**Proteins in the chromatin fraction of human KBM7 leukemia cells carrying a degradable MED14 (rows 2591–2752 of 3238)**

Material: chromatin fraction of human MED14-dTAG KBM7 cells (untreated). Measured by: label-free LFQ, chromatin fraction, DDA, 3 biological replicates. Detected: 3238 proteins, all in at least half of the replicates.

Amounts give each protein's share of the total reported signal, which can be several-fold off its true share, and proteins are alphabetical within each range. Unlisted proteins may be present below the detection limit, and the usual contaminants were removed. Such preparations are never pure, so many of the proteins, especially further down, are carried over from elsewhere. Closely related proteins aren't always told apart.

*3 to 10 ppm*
  Protein AAR2 homolog (AAR2) [Q9Y312]
  Tyrosine-protein kinase ABL1 (ABL1) [P00519] — annotated in: cytoplasm and cytoskeleton
  Actin-related protein 6 (ACTR6) [Q9GZN1] — annotated in: cytoplasm and cytoskeleton
  Alpha-adducin (ADD1) [P35611] — annotated in: cytoplasm and cytoskeleton
  ATPase family gene 2 protein homolog B (AFG2B) [Q9BVQ7] — annotated in: cytoplasm and cytoskeleton
  Aflatoxin B1 aldehyde reductase member 2 (AKR7A2/AKR7L) [O43488] — annotated in: mitochondrion and Golgi
  Aldehyde dehydrogenase X, mitochondrial (ALDH1B1) [P30837] — annotated in: mitochondrion
  Ankyrin repeat and KH domain-containing protein 1 (ANKHD1) [Q8IWZ3] — annotated in: cytoplasm
  AP-1 complex subunit mu-1 (AP1M1) [Q9BXS5] — annotated in: Golgi and cytoplasmic vesicle
  AP-3 complex subunit beta-1 (AP3B1) [O00203] — annotated in: cytoplasmic vesicle and clathrin-coated vesicle membrane
  ADP-ribosylation factor 6 (ARF6) [P62330] — annotated in: cytoplasm and cytosol
  ADP-ribosylation factor GTPase-activating protein 3 (ARFGAP3) [Q9NP61] — annotated in: cytoplasm and Golgi
  Rho GTPase-activating protein 17 (ARHGAP17) [Q68EM7] — annotated in: membrane and cytoplasm
  Histone chaperone ASF1A (ASF1A) [Q9Y294] — annotated in: nucleus and chromosome
  ATPase inhibitor, mitochondrial (ATP5IF1) [Q9UII2] — annotated in: mitochondrion
  V-type proton ATPase subunit G 1 (ATP6V1G1) [O75348] — annotated in: apical cell membrane
  Large proline-rich protein BAG6 (BAG6) [P46379] — annotated in: cytoplasm and cytosol
  Apoptosis regulator BAX (BAX) [Q07812] — annotated in: mitochondrion and cytoplasm
  Branched-chain-amino-acid aminotransferase, cytosolic (BCAT1) [P54687] — annotated in: cytoplasm
  2-oxoisovalerate dehydrogenase subunit alpha, mitochondrial (BCKDHA) [P12694] — annotated in: mitochondrion
  Flavin reductase (NADPH) (BLVRB) [P30043] — annotated in: cytoplasm
  Uncharacterized protein C3orf38 (C3orf38) [Q5JPI3]
  UPF0461 protein C5orf24 (C5orf24) [Q7Z6I8]
  Adenylyl cyclase-associated protein 1 (CAP1) [Q01518] — annotated in: cell membrane
  T-cell surface glycoprotein CD8 beta-2 chain (CD8B2/CD8B) [A6NJW9] — annotated in: cell membrane
  CCAAT/enhancer-binding protein gamma (CEBPG) [P53567] — annotated in: nucleus
  Histone H3-like centromeric protein A (CENPA) [P49450] — annotated in: nucleus and chromosome
  Choline/ethanolaminephosphotransferase 1 (CEPT1) [Q9Y6K0] — annotated in: endoplasmic reticulum and nucleus
  Calcineurin B homologous protein 1 (CHP1) [Q99653] — annotated in: nucleus and cytoplasm
  CCR4-NOT transcription complex subunit 1 (CNOT1) [A5YKK6] — annotated in: cytoplasm and p-body
  Catechol O-methyltransferase (COMT) [P21964] — annotated in: cytoplasm and cell membrane
  COP9 signalosome complex subunit 2 (COPS2) [P61201] — annotated in: cytoplasm and nucleus
  COP9 signalosome complex subunit 3 (COPS3) [Q9UNS2] — annotated in: cytoplasm and nucleus
  DENN domain-containing protein 3 (DENND3) [A2RUS2] — annotated in: cytoplasm
  Dehydrogenase/reductase SDR family member 7B (DHRS7B) [Q6IAN0] — annotated in: endoplasmic reticulum
  Protein diaphanous homolog 2 (DIAPH2) [O60879] — annotated in: cytoplasm and cytosol
  Denticleless protein homolog (DTL) [Q9NZJ0] — annotated in: nucleus and cytoplasm
  E3 ubiquitin-protein ligase DTX3L (DTX3L) [Q8TDB6] — annotated in: cytoplasm and nucleus
  Epidermal growth factor-like protein 7 (EGFL7) [Q9UHF1] — annotated in: secreted and extracellular space
  EH domain-containing protein 3 (EHD3) [Q9NZN3] — annotated in: recycling endosome membrane and cell membrane
  Eukaryotic translation initiation factor 2D (EIF2D) [P41214] — annotated in: cytoplasm
  Echinoderm microtubule-associated protein-like 3 (EML3) [Q32P44] — annotated in: cytoplasm and cytoskeleton
  ELKS/Rab6-interacting/CAST family member 1 (ERC1) [Q8IUD2] — annotated in: cytoplasm and cytoskeleton
  Endoplasmic reticulum-Golgi intermediate compartment protein 3 (ERGIC3) [Q9Y282] — annotated in: endoplasmic reticulum and Golgi
  ERI1 exoribonuclease 3 (ERI3) [O43414]
  Splicing factor ESS-2 homolog (ESS2) [Q96DF8] — annotated in: nucleus
  Uncharacterized protein FAM241A (FAM241A) [Q8N8J7] — annotated in: membrane
  FAST kinase domain-containing protein 1, mitochondrial (FASTKD1) [Q53R41] — annotated in: mitochondrion
  F-box/LRR-repeat protein 6 (FBXL6) [Q8N531]
  Guanine nucleotide-binding protein subunit beta-4 (GNB4) [Q9HAV0]
  Golgi reassembly-stacking protein 2 (GORASP2) [Q9H8Y8] — annotated in: Golgi and endoplasmic reticulum
  G protein-coupled receptor kinase 6 (GRK6) [P43250] — annotated in: membrane
  Homeobox protein HMX3 (HMX3) [A6NHT5] — annotated in: nucleus
  Inosine-5'-monophosphate dehydrogenase 1 (IMPDH1) [P20839] — annotated in: cytoplasm and nucleus
  Inosine triphosphate pyrophosphatase (ITPA) [Q9BY32] — annotated in: cytoplasm
  KAT8 regulatory NSL complex subunit 1 (KANSL1) [Q7Z3B3] — annotated in: nucleus and chromosome
  Histone acetyltransferase KAT5 (KAT5) [Q92993] — annotated in: nucleus and chromosome
  Lysine-specific demethylase 4B (KDM4B) [O94953] — annotated in: nucleus
  Lysine-specific demethylase 5C (KDM5C/KDM5D) [P41229] — annotated in: nucleus
  Kinesin-like protein KIF18B (KIF18B) [Q86Y91] — annotated in: nucleus and cytoplasm
  Krueppel-like factor 13 (KLF13) [Q9Y2Y9] — annotated in: nucleus
  Putative nucleotidyltransferase MAB21L1 (MAB21L1/MAB21L2) [Q13394] — annotated in: nucleus
  MAD2L1-binding protein (MAD2L1BP) [Q15013] — annotated in: nucleus and cytoplasm
  Mitogen-activated protein kinase 1 (MAPK1) [P28482] — annotated in: cytoplasm and cytoskeleton
  Megakaryocyte-associated tyrosine-protein kinase (MATK) [P42679] — annotated in: cytoplasm and membrane
  Mitochondrial antiviral-signaling protein (MAVS) [Q7Z434] — annotated in: mitochondrion and peroxisome
  Malonyl-CoA-acyl carrier protein transacylase, mitochondrial (MCAT) [Q8IVS2] — annotated in: mitochondrion
  NAD-dependent malic enzyme, mitochondrial (ME2) [P23368] — annotated in: mitochondrion
  Maternal embryonic leucine zipper kinase (MELK) [Q14680] — annotated in: cell membrane
  Myeloid leukemia factor 2 (MLF2) [Q15773] — annotated in: cytoplasm and nucleus
  Protein AF-10 (MLLT10) [P55197] — annotated in: nucleus
  Protein AF-17 (MLLT6) [P55198] — annotated in: nucleus
  CDK-activating kinase assembly factor MAT1 (MNAT1) [P51948] — annotated in: nucleus
  ATPase MORC2 (MORC2) [Q9Y6X9] — annotated in: nucleus and cytoplasm
  Mannose-P-dolichol utilization defect 1 protein (MPDU1) [O75352] — annotated in: membrane
  Large ribosomal subunit protein uL16m (MRPL16) [Q9NX20] — annotated in: mitochondrion
  Large ribosomal subunit protein mL38 (MRPL38) [Q96DV4] — annotated in: mitochondrion
  Large ribosomal subunit protein uL4m (MRPL4) [Q9BYD3] — annotated in: mitochondrion
  Large ribosomal subunit protein mL45 (MRPL45) [Q9BRJ2] — annotated in: mitochondrion
  Small ribosomal subunit protein uS11m (MRPS11) [P82912] — annotated in: mitochondrion
  Small ribosomal subunit protein bS6m (MRPS6) [P82932] — annotated in: mitochondrion
  Poly(A) RNA polymerase, mitochondrial (MTPAP) [Q9NVV4] — annotated in: cytoplasm and mitochondrion
  Mevalonate kinase (MVK) [Q03426] — annotated in: cytoplasm and peroxisome
  Myb-related protein B (MYBL2) [P10244] — annotated in: nucleus
  NEDD4-binding protein 2-like 2 (N4BP2L2) [Q92802]
  NADH dehydrogenase [ubiquinone] 1 alpha subcomplex assembly factor 3 (NDUFAF3) [Q9BU61] — annotated in: nucleus and mitochondrion
  Nucleolus and neural progenitor protein (NEPRO) [Q6NW34] — annotated in: nucleus and nucleolus
  Nuclear factor of activated T-cells, cytoplasmic 3 (NFATC3) [Q12968] — annotated in: cytoplasm and nucleus
  Nucleolar protein 4-like (NOL4L) [Q96MY1]
  Nuclear protein localization protein 4 homolog (NPLOC4) [Q8TAT6] — annotated in: cytoplasm and cytosol
  Nuclear respiratory factor 1 (NRF1) [Q16656] — annotated in: nucleus
  Ornithine aminotransferase, mitochondrial (OAT) [P04181] — annotated in: mitochondrion
  Protein Mis18-beta (OIP5) [O43482] — annotated in: nucleus and chromosome
  Protein mono-ADP-ribosyltransferase PARP14 (PARP14) [Q460N5] — annotated in: nucleus and cytoplasm
  PRKC apoptosis WT1 regulator protein (PAWR) [Q96IZ0] — annotated in: cytoplasm and nucleus
  Peflin (PEF1) [Q9UBV8] — annotated in: cytoplasm and endoplasmic reticulum
  Prefoldin subunit 2 (PFDN2) [Q9UHV9] — annotated in: nucleus and cytoplasm
  Membrane-associated progesterone receptor component 2 (PGRMC2) [O15173] — annotated in: membrane and nucleus
  Phosphatidylinositol 4-kinase alpha (PI4KA) [P42356] — annotated in: cytoplasm and cell membrane
  Procollagen-lysine,2-oxoglutarate 5-dioxygenase 1 (PLOD1) [Q02809] — annotated in: rough endoplasmic reticulum membrane
  Xaa-Arg dipeptidase (PM20D2) [Q8IYS1]
  DNA-directed RNA polymerase III subunit RPC5 (POLR3E) [Q9NVU0] — annotated in: nucleus
  Serine/threonine-protein phosphatase 5 (PPP5C) [P53041] — annotated in: nucleus and cytoplasm
  cAMP-dependent protein kinase type I-alpha regulatory subunit (PRKAR1A) [P10644] — annotated in: cell membrane
  Phosphoribosyl pyrophosphate synthase-associated protein 2 (PRPSAP2) [O60256]
  Phosphoserine aminotransferase (PSAT1) [Q9Y617]
  Proteasome activator complex subunit 1 (PSME1) [Q06323]
  Phosphatidylglycerophosphatase and protein-tyrosine phosphatase 1 (PTPMT1) [Q8WUK0] — annotated in: mitochondrion
  Receptor-type tyrosine-protein phosphatase C (PTPRC) [P08575] — annotated in: cell membrane and membrane raft
  Rab3 GTPase-activating protein catalytic subunit (RAB3GAP1) [Q15042] — annotated in: cytoplasm and endoplasmic reticulum
  RAD51-associated protein 1 (RAD51AP1) [Q96B01] — annotated in: chromosome and nucleus
  Ral GTPase-activating protein subunit beta (RALGAPB) [Q86X10]
  RAS guanyl-releasing protein 2 (RASGRP2) [Q7LDG7] — annotated in: cytoplasm and cytosol
  Retinol dehydrogenase 11 (RDH11) [Q8TC12] — annotated in: endoplasmic reticulum
  RecQ-mediated genome instability protein 1 (RMI1) [Q9H9A7] — annotated in: nucleus
  RNA-binding protein RO60 (RO60) [P10155] — annotated in: cytoplasm
  Ribosomal protein S6 kinase alpha-1 (RPS6KA1) [Q15418] — annotated in: nucleus and cytoplasm
  Mitochondrial mRNA pseudouridine synthase RPUSD3 (RPUSD3) [Q6P087] — annotated in: mitochondrion
  Retinoic acid receptor RXR-beta (RXRB) [P28702] — annotated in: nucleus and cytoplasm
  Serine--tRNA ligase, mitochondrial (SARS2) [Q9NP81] — annotated in: mitochondrion
  Syntenin-1 (SDCBP) [O00560] — annotated in: cell junction and focal adhesion
  Protein transport protein Sec31A (SEC31A) [O94979] — annotated in: cytoplasm and cytoplasmic vesicle
  Sentrin-specific protease 2 (SENP2) [Q9HC62] — annotated in: nucleus and nuclear pore complex
  Sideroflexin-4 (SFXN4) [Q6P4A7] — annotated in: mitochondrion
  Mothers against decapentaplegic homolog 1 (SMAD1/SMAD5) [Q15797] — annotated in: cytoplasm and nucleus
  Sorting nexin-6 (SNX6) [Q9UNH7] — annotated in: early endosome and early endosome membrane
  Nuclear autoantigen Sp-100 (SP100) [P23497] — annotated in: nucleus and pml body
  Cytospin-B (SPECC1) [Q5M775] — annotated in: nucleus and membrane
  Serine/threonine-protein kinase 4 (STK4) [Q13043] — annotated in: cytoplasm and nucleus
  Translational activator of cytochrome c oxidase 1 (TACO1) [Q9BSH4] — annotated in: mitochondrion
  Transcriptional adapter 1 (TADA1) [Q96BN2] — annotated in: nucleus
  Transcription initiation factor TFIID subunit 7 (TAF7) [Q15545] — annotated in: nucleus
  Serine/threonine-protein kinase TAO2 (TAOK2) [Q9UL54] — annotated in: cytoplasmic vesicle membrane and cytoplasm
  Tapasin (TAPBP) [O15533] — annotated in: endoplasmic reticulum
  TBC1 domain family member 15 (TBC1D15) [Q8TC07] — annotated in: cytoplasm
  Thromboxane-A synthase (TBXAS1) [P24557] — annotated in: endoplasmic reticulum
  Transmembrane emp24 domain-containing protein 7 (TMED7) [Q9Y3B3] — annotated in: endoplasmic reticulum and Golgi
  Putative divalent cation/proton antiporter TMEM165 (TMEM165) [Q9HC07] — annotated in: Golgi
  Transmembrane protein 205 (TMEM205) [Q6UW68] — annotated in: membrane
  Thymocyte selection-associated high mobility group box protein TOX (TOX) [O94900] — annotated in: nucleus
  Tropomyosin alpha-4 chain (TPM4) [P67936] — annotated in: cytoplasm and cytoskeleton
  Tripeptidyl-peptidase 1 (TPP1) [O14773] — annotated in: lysosome and melanosome
  Tumor susceptibility gene 101 protein (TSG101) [Q99816] — annotated in: cytoplasm and early endosome membrane
  Tetratricopeptide repeat protein 1 (TTC1) [Q99614]
  Ubiquilin-2 (UBQLN2) [Q9UHD9] — annotated in: cytoplasm and nucleus
  Ubiquitin recognition factor in ER-associated degradation protein 1 (UFD1) [Q92890] — annotated in: nucleus and cytoplasm
  Protein unc-45 homolog A (UNC45A) [Q9H3U1] — annotated in: cytoplasm and perinuclear region
  Ubiquinol-cytochrome c reductase complex assembly factor 2 (UQCC2) [Q9BRT2] — annotated in: mitochondrion
  Ubiquitin carboxyl-terminal hydrolase 9X (USP9X/USP9Y) [Q93008] — annotated in: cytoplasm and cytosol
  Vacuolar protein sorting-associated protein 16 homolog (VPS16) [Q9H269] — annotated in: late endosome membrane and lysosome
  Vacuolar protein sorting-associated protein 18 homolog (VPS18) [Q9P253] — annotated in: late endosome membrane and lysosome
  Actin-binding protein WASF1 (WASF1) [Q92558] — annotated in: cytoplasm and cytoskeleton
  Xaa-Pro aminopeptidase 1 (XPNPEP1) [Q9NQW7] — annotated in: cytoplasm and cytosol
  YTH domain-containing family protein 1 (YTHDF1) [Q9BYJ9] — annotated in: cytoplasm and p-body
  Zinc finger and BTB domain-containing protein 24 (ZBTB24) [O43167] — annotated in: nucleus
  Zinc finger and BTB domain-containing protein 44 (ZBTB44) [Q8NCP5] — annotated in: nucleus
  Zinc finger protein with KRAB and SCAN domains 1 (ZKSCAN1) [P17029] — annotated in: nucleus
  Zinc finger protein 131 (ZNF131) [P52739] — annotated in: nucleus
  Zinc finger protein 318 (ZNF318) [Q5VUA4] — annotated in: nucleus
  Zinc finger protein 362 (ZNF362) [Q5T0B9] — annotated in: nucleus
  Zinc finger protein 845 (ZNF845/ZNF525/ZNF468/…) [Q96IR2] — annotated in: nucleus
  Zinc finger protein ZPR1 (ZPR1) [O75312] — annotated in: nucleus and nucleolus